== NCU00895 RAB GTPase Ypt5, Neurospora crassa ==

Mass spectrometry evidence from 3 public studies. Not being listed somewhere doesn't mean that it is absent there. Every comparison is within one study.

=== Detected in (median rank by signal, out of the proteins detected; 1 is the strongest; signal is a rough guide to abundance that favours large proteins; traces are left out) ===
- conidia | #780 of 3600 (1 study)
- mycelium | #850 of 3600 (1 study)
- cultured cells | #810 of 3200 (2 studies, 740 to 870)